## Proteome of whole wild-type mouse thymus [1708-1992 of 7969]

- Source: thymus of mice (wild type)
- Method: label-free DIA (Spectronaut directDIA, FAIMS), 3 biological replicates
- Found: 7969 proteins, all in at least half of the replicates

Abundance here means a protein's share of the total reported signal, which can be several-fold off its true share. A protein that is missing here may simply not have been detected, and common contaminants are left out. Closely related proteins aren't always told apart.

Tmco1 (Calcium load-activated calcium channel): 63 ppm; Ifitm3 (Interferon-induced transmembrane protein 3): 63 ppm; Scin (Scinderin): 63 ppm; Pabpc4 (Polyadenylate-binding protein): 63 ppm; Ndufs6 (NADH dehydrogenase [ubiquinone] iron-sulfur protein 6, mitochondrial): 63 ppm; Dmxl1 (DmX-like protein 1): 63 ppm; Rrp12 (RRP12-like protein): 63 ppm; Hspb1 (Heat shock protein beta-1): 63 ppm; Vma21 (Vacuolar ATPase assembly integral membrane protein Vma21): 63 ppm; Hells (Lymphocyte-specific helicase): 63 ppm; Ndufb6 (NADH dehydrogenase [ubiquinone] 1 beta subcomplex subunit 6): 63 ppm; Ptpn2 (Tyrosine-protein phosphatase non-receptor type 2): 63 ppm; Nedd4l (E3 ubiquitin-protein ligase NEDD4-like): 62 ppm; Stag1 (Cohesin subunit SA-1): 62 ppm; Ints11 (Integrator complex subunit 11): 62 ppm; Stk10 (Serine/threonine-protein kinase 10): 62 ppm; Prkcd (Protein kinase C delta type): 62 ppm; Add3 (Gamma-adducin): 62 ppm; Dad1 (Dolichyl-diphosphooligosaccharide--protein glycosyltransferase subunit DAD1): 62 ppm.
Bcl7b (B-cell CLL/lymphoma 7 protein family member B): 62 ppm; Kbtbd11 (Kelch repeat and BTB domain-containing protein 11): 62 ppm; Kcnab2 (Voltage-gated potassium channel subunit beta-2): 62 ppm; Pclaf (PCNA-associated factor): 62 ppm; Cmas (N-acylneuraminate cytidylyltransferase): 62 ppm; Larp7 (La-related protein 7): 62 ppm; Sh3gl1 (Endophilin-A2): 62 ppm; Pmm2 (Phosphomannomutase 2): 62 ppm; Gm12185 (Predicted gene 12185): 62 ppm; Tsnax (Translin-associated protein X): 62 ppm; Lztfl1 (Leucine zipper transcription factor-like protein 1): 62 ppm; Apmap (Adipocyte plasma membrane-associated protein): 62 ppm; Surf6 (Surfeit locus protein 6): 62 ppm; Dync1i2 (Cytoplasmic dynein 1 intermediate chain 2): 61 ppm; Ppp6c (Serine/threonine-protein phosphatase 6 catalytic subunit): 61 ppm; Stat5a (Signal transducer and activator of transcription 5A): 61 ppm; Cd3g (T-cell surface glycoprotein CD3 gamma chain): 61 ppm; Ndufb10 (NADH dehydrogenase [ubiquinone] 1 beta subcomplex subunit 10): 61 ppm; Metap1 (Methionine aminopeptidase 1): 61 ppm.
Ces1c (Carboxylesterase 1C): 61 ppm; Sh3bp1 (SH3 domain-binding protein 1): 61 ppm; Ppa2 (Inorganic pyrophosphatase 2, mitochondrial): 61 ppm; Cnot2 (CCR4-NOT transcription complex subunit 2): 61 ppm; Rbm10 (RNA-binding protein 10): 61 ppm; Tm9sf3 (Transmembrane 9 superfamily member 3): 61 ppm; Fam98b (Protein FAM98B): 61 ppm; Cops8 (COP9 signalosome complex subunit 8): 61 ppm; Snx5 (Sorting nexin-5): 61 ppm; Bles03 (UPF0696 protein C11orf68 homolog): 60 ppm; Oga (Protein O-GlcNAcase): 60 ppm; Cpsf1 (Cleavage and polyadenylation specificity factor subunit 1): 60 ppm; Usp9x (Ubiquitin carboxyl-terminal hydrolase 9X): 60 ppm; Ppp3ca (Protein phosphatase 3 catalytic subunit alpha): 60 ppm; Pkn1 (Serine/threonine-protein kinase N1): 60 ppm; Sec23a (Protein transport protein Sec23A): 60 ppm; Niban1 (Protein Niban 1): 60 ppm; Ube2e3 (Ubiquitin-conjugating enzyme E2 E3): 60 ppm; Add1 (Alpha-adducin): 60 ppm.
Tmem209 (Transmembrane protein 209): 60 ppm; Tm9sf2 (Transmembrane 9 superfamily member 2): 60 ppm; Iars2 (Isoleucine--tRNA ligase, mitochondrial): 60 ppm; Ptpn11 (Tyrosine-protein phosphatase non-receptor type 11): 60 ppm; Ttc38 (Tetratricopeptide repeat protein 38): 60 ppm; Cops2 (COP9 signalosome complex subunit 2): 59 ppm; Cr1l (Complement component receptor 1-like protein): 59 ppm; Stk38 (Serine/threonine-protein kinase 38): 59 ppm; Sypl1 (Synaptophysin-like protein 1): 59 ppm; Cstf3 (Cleavage stimulation factor subunit 3): 59 ppm; Mcmbp (Mini-chromosome maintenance complex-binding protein): 59 ppm; Trnt1 (CCA tRNA nucleotidyltransferase 1, mitochondrial): 59 ppm; Psmd9 (26S proteasome non-ATPase regulatory subunit 9): 59 ppm; Ndufa3 (NADH dehydrogenase [ubiquinone] 1 alpha subcomplex subunit 3): 59 ppm; Bphl (Serine hydrolase BPHL): 59 ppm; Ppp6r1 (Serine/threonine-protein phosphatase 6 regulatory subunit 1): 59 ppm; Gls (Glutaminase kidney isoform, mitochondrial): 59 ppm; Seh1l (Nucleoporin SEH1): 59 ppm; Gpd1l (Glycerol-3-phosphate dehydrogenase 1-like protein): 59 ppm.
Aldh16a1 (Aldehyde dehydrogenase family 16 member A1): 59 ppm; Emc1 (ER membrane protein complex subunit 1): 59 ppm; Apoh (Beta-2-glycoprotein 1): 58 ppm; Fnbp1 (Formin-binding protein 1): 58 ppm; Erbin (Erbin): 58 ppm; Flot1 (Flotillin-1): 58 ppm; Kif2a (Kinesin-like protein KIF2A): 58 ppm; Tpm1 (Tropomyosin alpha-1 chain): 58 ppm; Wipf1 (WAS/WASL-interacting protein family member 1): 58 ppm; Bysl (Bystin): 58 ppm; Mtpn (Myotrophin): 58 ppm; Czib (CXXC motif containing zinc binding protein): 58 ppm; Uba3 (NEDD8-activating enzyme E1 catalytic subunit): 58 ppm; Ethe1 (Persulfide dioxygenase ETHE1, mitochondrial): 58 ppm; Rheb (GTP-binding protein Rheb): 58 ppm; Pyhin1 (Pyrin and HIN domain-containing protein 1): 58 ppm; Prim2 (DNA primase large subunit): 57 ppm; Usp4 (Ubiquitin carboxyl-terminal hydrolase 4): 57 ppm; Cfdp1 (Craniofacial development protein 1): 57 ppm.
Rgs10 (Regulator of G-protein signaling 10): 57 ppm; Wdr5 (WD repeat-containing protein 5): 57 ppm; Hacd3 (Very-long-chain (3R)-3-hydroxyacyl-CoA dehydratase 3): 57 ppm; Atp6v1h (V-type proton ATPase subunit H): 57 ppm; Cpsf2 (Cleavage and polyadenylation specificity factor subunit 2): 57 ppm; Vapb (Vesicle-associated membrane protein-associated protein B): 57 ppm; Ube3a (Ubiquitin-protein ligase E3A): 57 ppm; Wdr18 (WD repeat-containing protein 18): 57 ppm; Napg (Gamma-soluble NSF attachment protein): 57 ppm; Cyth1 (Cytohesin-1): 57 ppm; C1qb (Complement C1q subcomponent subunit B): 57 ppm; Vamp8 (Vesicle-associated membrane protein 8): 57 ppm; Elp3 (Elongator complex protein 3): 57 ppm; Rigi (Antiviral innate immune response receptor RIG-I): 57 ppm; Pdxk (Pyridoxal kinase): 57 ppm; Thop1 (Thimet oligopeptidase): 57 ppm; Ppig (Peptidyl-prolyl cis-trans isomerase G): 57 ppm; Tmsb10 (Thymosin beta-10): 57 ppm; Cpa3 (Mast cell carboxypeptidase A): 56 ppm.
Emg1 (Ribosomal RNA small subunit methyltransferase NEP1): 56 ppm; Zfr (Zinc finger RNA-binding protein): 56 ppm; Bpnt1 (3'(2'),5'-bisphosphate nucleotidase 1): 56 ppm; Vps26b (Vacuolar protein sorting-associated protein 26B): 56 ppm; Smarcd3 (SWI/SNF-related matrix-associated actin-dependent regulator of chromatin subfamily D member 3): 56 ppm; Txndc5 (Thioredoxin domain-containing protein 5): 56 ppm; Pura (Transcriptional activator protein Pur-alpha): 56 ppm; Arl1 (ADP-ribosylation factor-like protein 1): 56 ppm; Dnajc13 (DnaJ heat shock protein family (Hsp40) member C13): 56 ppm; Manf (Mesencephalic astrocyte-derived neurotrophic factor): 56 ppm; Tmem11 (Transmembrane protein 11, mitochondrial): 56 ppm; Rab3d (Ras-related protein Rab-3D): 56 ppm; Nt5c2 (Cytosolic purine 5'-nucleotidase): 56 ppm; Lnpep (Leucyl-cystinyl aminopeptidase): 56 ppm; Paip1 (Polyadenylate-binding protein-interacting protein 1): 56 ppm; Lamtor2 (Ragulator complex protein LAMTOR2): 56 ppm; Nub1 (NEDD8 ultimate buster 1): 56 ppm; Slc25a20 (Mitochondrial carnitine/acylcarnitine carrier protein): 56 ppm; Hivep2 (Transcription factor HIVEP2): 56 ppm.
Ripk3 (Receptor-interacting serine/threonine-protein kinase 3): 56 ppm; Smndc1 (Survival of motor neuron-related-splicing factor 30): 56 ppm; Nop16 (Nucleolar protein 16): 56 ppm; Cops5 (COP9 signalosome complex subunit 5): 56 ppm; Acap1 (Arf-GAP with coiled-coil, ANK repeat and PH domain-containing protein 1): 55 ppm; Cul3 (Cullin-3): 55 ppm; Tomm20 (Mitochondrial import receptor subunit TOM20 homolog): 55 ppm; Nup153 (Nuclear pore complex protein Nup153): 55 ppm; Xdh (Xanthine dehydrogenase/oxidase): 55 ppm; Rtf1 (RNA polymerase-associated protein RTF1 homolog): 55 ppm; Me1 (NADP-dependent malic enzyme): 55 ppm; Kif1b (Kinesin-like protein KIF1B): 55 ppm; Prp4k (Serine/threonine-protein kinase PRP4 homolog): 55 ppm; Ssbp1 (Single-stranded DNA-binding protein, mitochondrial): 55 ppm; Pdcl3 (Phosducin-like protein 3): 55 ppm; Nup54 (Nuclear pore complex protein Nup54): 55 ppm; Xab2 (Pre-mRNA-splicing factor SYF1): 55 ppm; Apoo (MICOS complex subunit Mic26): 55 ppm; Rela (Transcription factor p65): 55 ppm.
Eif2b5 (Translation initiation factor eIF2B subunit epsilon): 55 ppm; Nudcd2 (NudC domain-containing protein 2): 55 ppm; Hspa4l (Heat shock 70 kDa protein 4L): 55 ppm; Thoc6 (THO complex subunit 6 homolog): 55 ppm; Sf1 (Splicing factor 1): 55 ppm; Fn1 (Fibronectin): 55 ppm; Aldh1b1 (Aldehyde dehydrogenase X, mitochondrial): 55 ppm; Ckmt1 (Creatine kinase U-type, mitochondrial): 55 ppm; Nfkb1 (Nuclear factor NF-kappa-B p105 subunit): 54 ppm; Macf1 (Microtubule-actin cross-linking factor 1, isoforms 1/2/3/4): 54 ppm; Tiprl (TIP41-like protein): 54 ppm; Pola2 (DNA polymerase alpha subunit B): 54 ppm; Acot9 (Acyl-coenzyme A thioesterase 9, mitochondrial): 54 ppm; Cdc40 (Pre-mRNA-processing factor 17): 54 ppm; RTRAF (RNA transcription, translation and transport factor protein): 54 ppm; Pakap (PALM2-AKAP2 fusion protein): 54 ppm; Prpf38b (Pre-mRNA-splicing factor 38B): 54 ppm; Supt6h (Transcription elongation factor SPT6): 54 ppm; Plcd1 (1-phosphatidylinositol 4,5-bisphosphate phosphodiesterase delta-1): 54 ppm.
QNG1 (Queuosine 5'-phosphate N-glycosylase/hydrolase): 54 ppm; Pcmt1 (Protein-L-isoaspartate(D-aspartate) O-methyltransferase): 54 ppm; Pum3 (Pumilio homolog 3): 54 ppm; Trim25 (E3 ubiquitin/ISG15 ligase TRIM25): 54 ppm; Grhpr (Glyoxylate reductase/hydroxypyruvate reductase): 54 ppm; Cul4b (Cullin-4B): 54 ppm; Adnp (Activity-dependent neuroprotector homeobox protein): 54 ppm; Opa1 (Dynamin-like GTPase OPA1, mitochondrial): 54 ppm; Mrpl12 (Large ribosomal subunit protein bL12m): 54 ppm; Guk1 (Guanylate kinase): 54 ppm; Cops3 (COP9 signalosome complex subunit 3): 54 ppm; Pum1 (Pumilio homolog 1): 54 ppm; Scrn2 (Secernin-2): 54 ppm; Ufd1 (Ubiquitin recognition factor in ER-associated degradation protein 1): 53 ppm; Icam2 (Intercellular adhesion molecule 2): 53 ppm; Ndufb9 (NADH dehydrogenase [ubiquinone] 1 beta subcomplex subunit 9): 53 ppm; Tmem33 (Transmembrane protein 33): 53 ppm; Wdr77 (Methylosome protein WDR77): 53 ppm; Pold2 (DNA polymerase delta subunit 2): 53 ppm.
Mtx1 (Metaxin-1): 53 ppm; Tsfm (Elongation factor Ts, mitochondrial): 53 ppm; Idi1 (Isopentenyl-diphosphate Delta-isomerase 1): 53 ppm; Auh (Methylglutaconyl-CoA hydratase, mitochondrial): 53 ppm; Rragd (Ras-related GTP-binding protein D): 53 ppm; Tsg101 (Tumor susceptibility gene 101 protein): 53 ppm; Osbpl8 (Oxysterol-binding protein-related protein 8): 53 ppm; Dazap1 (DAZ-associated protein 1): 53 ppm; Picalm (Phosphatidylinositol-binding clathrin assembly protein): 53 ppm; Aldh1a2 (Retinal dehydrogenase 2): 53 ppm; Ckap4 (Cytoskeleton-associated protein 4): 53 ppm; Rprd1b (Regulation of nuclear pre-mRNA domain-containing protein 1B): 53 ppm; Cops7a (COP9 signalosome complex subunit 7a): 53 ppm; Polr2i (DNA-directed RNA polymerase II subunit RPB9): 53 ppm; Gfm1 (Elongation factor G, mitochondrial): 52 ppm; Cst3 (Cystatin-C): 52 ppm; Xrcc6 (X-ray repair cross-complementing protein 6): 52 ppm; Nck1 (SH2/SH3 adapter protein Nck1): 52 ppm; Pdlim4 (PDZ and LIM domain protein 4): 52 ppm.
Pacsin2 (Protein kinase C and casein kinase substrate in neurons protein 2): 52 ppm; Fhl3 (Four and a half LIM domains protein 3): 52 ppm; Cdc23 (Cell division cycle protein 23 homolog): 52 ppm; Prdx4 (Peroxiredoxin-4): 52 ppm; Naa10 (N-alpha-acetyltransferase 10): 52 ppm; Coq6 (Ubiquinone biosynthesis monooxygenase COQ6, mitochondrial): 52 ppm; Ppp4r3a (Serine/threonine-protein phosphatase 4 regulatory subunit 3A): 52 ppm; Map1s (Microtubule-associated protein 1S): 52 ppm; Dctn1 (Dynactin subunit 1): 52 ppm; Tial1 (Nucleolysin TIAR): 52 ppm; Ccdc124 (Coiled-coil domain-containing protein 124): 52 ppm; Acot13 (Acyl-coenzyme A thioesterase 13): 52 ppm; Ilkap (Integrin-linked kinase-associated serine/threonine phosphatase 2C): 51 ppm; Pycr3 (Pyrroline-5-carboxylate reductase 3): 51 ppm; Thoc1 (THO complex subunit 1): 51 ppm; Kng1 (Kininogen-1): 51 ppm; Denr (Density-regulated protein): 51 ppm; Ckm (Creatine kinase M-type): 51 ppm; Ckap5 (Cytoskeleton-associated protein 5): 51 ppm.
Ppie (Peptidyl-prolyl cis-trans isomerase E): 51 ppm; Papola (Poly(A) polymerase alpha): 51 ppm; Tle1 (Transducin-like enhancer protein 1): 51 ppm; Xpc (DNA repair protein complementing XP-C cells homolog): 51 ppm; Champ1 (Chromosome alignment-maintaining phosphoprotein 1): 51 ppm; Sec24b (SEC24 homolog B, COPII coat complex component): 51 ppm; Elp1 (Elongator complex protein 1): 51 ppm; As3mt (Arsenite methyltransferase): 51 ppm; Emc2 (ER membrane protein complex subunit 2): 51 ppm; Rbbp5 (Retinoblastoma-binding protein 5): 51 ppm; Ablim1 (Actin-binding LIM protein 1): 51 ppm; Atp6v0d1 (V-type proton ATPase subunit d 1): 51 ppm; Sh3glb2 (Endophilin-B2): 51 ppm; Gsta4 (Glutathione S-transferase A4): 51 ppm; Lamb1 (Laminin subunit beta-1): 51 ppm; Sms (Spermine synthase): 51 ppm; Eed (Polycomb protein EED): 51 ppm; Gatad2a (Transcriptional repressor p66 alpha): 51 ppm; Chmp2a (Charged multivesicular body protein 2a): 51 ppm.
Necap2 (Adaptin ear-binding coat-associated protein 2): 51 ppm; Cul5 (Cullin-5): 51 ppm; Acta1 (Actin, alpha skeletal muscle): 51 ppm; Lamtor1 (Ragulator complex protein LAMTOR1): 51 ppm; Eef1e1 (Eukaryotic translation elongation factor 1 epsilon-1): 50 ppm; Pola1 (DNA polymerase alpha catalytic subunit): 50 ppm; Iqgap2 (Ras GTPase-activating-like protein IQGAP2): 50 ppm; P10404 (MLV-related proviral Env polyprotein): 50 ppm; Pgm5 (Phosphoglucomutase-like protein 5): 50 ppm; Nipsnap1 (Protein NipSnap homolog 1): 50 ppm; Lpp (Lipoma-preferred partner homolog): 50 ppm; Gpx3 (Glutathione peroxidase 3): 50 ppm; Tpm2 (Tropomyosin beta chain): 50 ppm; Rragb (Ras-related GTP-binding protein B): 50 ppm; Arhgap30 (Rho GTPase-activating protein 30): 50 ppm; Cttn (Src substrate cortactin): 50 ppm; Nmt1 (Glycylpeptide N-tetradecanoyltransferase 1): 50 ppm; Slk (STE20-like serine/threonine-protein kinase): 50 ppm; Mta3 (Metastasis-associated protein MTA3): 50 ppm.
Ncapg (Non-SMC condensin I complex, subunit G): 50 ppm; Eno3 (Beta-enolase): 50 ppm; Pdcd11 (Protein RRP5 homolog): 50 ppm; Lef1 (Lymphoid enhancer-binding factor 1): 50 ppm; Dock11 (Dedicator of cytokinesis protein 11): 50 ppm; Serpinc1 (Antithrombin-III): 50 ppm; Ube2z (Ubiquitin-conjugating enzyme E2 Z): 50 ppm; Atp6v1g1 (V-type proton ATPase subunit G 1): 50 ppm; Exosc2 (Exosome complex component RRP4): 50 ppm; Arfgap2 (ADP-ribosylation factor GTPase-activating protein 2): 50 ppm; Rpf2 (Ribosome production factor 2 homolog): 50 ppm; Serpina1e (Alpha-1-antitrypsin 1-5): 50 ppm; Cyfip2 (Cytoplasmic FMR1-interacting protein 2): 49 ppm; Postn (Periostin): 49 ppm; S100a6 (Protein S100-A6): 49 ppm; Gmds (GDP-mannose 4,6 dehydratase): 49 ppm; Nip7 (60S ribosome subunit biogenesis protein NIP7 homolog): 49 ppm; Faf2 (FAS-associated factor 2): 49 ppm; Ebna1bp2 (Probable rRNA-processing protein EBP2): 49 ppm.